# YPD1 (Phosphorelay intermediate protein YPD1), Saccharomyces cerevisiae

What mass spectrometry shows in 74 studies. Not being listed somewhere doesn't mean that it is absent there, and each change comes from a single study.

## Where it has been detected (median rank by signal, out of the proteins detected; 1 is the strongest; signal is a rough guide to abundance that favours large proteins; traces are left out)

• colonies  rank 690 of 2500 (1 study)
• cultured cells  rank 1300 of 3300 (68 studies, middle half 1000 to 1600)
• meiotic cells  rank 1600 of 2600 (1 study)

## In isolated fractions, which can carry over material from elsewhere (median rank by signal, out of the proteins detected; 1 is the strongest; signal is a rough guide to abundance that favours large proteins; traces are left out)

• cultured cells, cytosol  rank 600 of 2600 (1 study)

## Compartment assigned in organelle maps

• cytosol  yeast cells

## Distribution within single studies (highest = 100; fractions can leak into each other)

• fractions of cultured cells: cytosol 100, 3,000 g pellet 19, 24,000 g pellet 18, 6,000 g pellet 17, down to 78,000 g pellet 6

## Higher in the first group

• tunicamycin (4 h) vs untreated — wild-type Saccharomyces cerevisiae cells grown in SCD medium — 1.8x (n=4)
• nitrogen limitation (C/N 50) vs carbon limitation — Saccharomyces cerevisiae chemostat cultures at dilution rate 0.2 per hour — 1.3x (n=2)
• NatB catalytic subunit (naa20) knockout vs wild type, both in synthetic complete medium at 30 °C — BY4741 yeast cells — 1.5x (n=4)
• ups1Δ vs wild type — Saccharomyces cerevisiae cells grown in synthetic complete glucose medium — 1.6x (n=4)
• 8 mM DTT (2 h) vs untreated — whole-cell homogenate of Saccharomyces cerevisiae (strain SSY122) cells grown in SCD medium — 2x (n=3)
• 2 ug/ml tunicamycin (3 h) vs untreated — whole-cell homogenate of Saccharomyces cerevisiae (strain SSY122) cells grown in SCD medium — 1.9x (n=3)

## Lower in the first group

• 42 °C for 60 min vs 25 °C, Hsf1-depleted Msn2/4-deleted cells — Saccharomyces cerevisiae cells — 4.4x (n=3)
• atg13 deletion vs wild type, both under nitrogen starvation — Saccharomyces cerevisiae W303-derived yeast cells — 2.1x (n=3)
• atg13 pho81 double deletion vs wild type, both under nitrogen starvation — Saccharomyces cerevisiae W303-derived yeast cells — 2.1x (n=3)
• ethanol vs glucose as carbon source, wild type — Saccharomyces cerevisiae cells — 2.2x (n=4)
• prior heat shock vs no heat shock, 1 h glucose starvation — haploid Saccharomyces cerevisiae cells grown in SCD medium — 1.6x (n=4)

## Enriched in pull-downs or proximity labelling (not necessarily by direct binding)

• GFP-Sgt1 pull-down vs GFP alone, at 30 °C — anti-GFP pull-downs from Saccharomyces cerevisiae cells expressing GFP or GFP-Sgt1 — 2.8x (n=4)
• GFP-Sgt1 pull-down vs GFP alone, after heat shock at 42 °C for 30 min — anti-GFP pull-downs from Saccharomyces cerevisiae cells expressing GFP or GFP-Sgt1 — 2.8x (n=4)
• Taf2-Flag pull-down vs untagged strain — anti-FLAG pull-downs from Saccharomyces cerevisiae cells — 2.5x (n=3)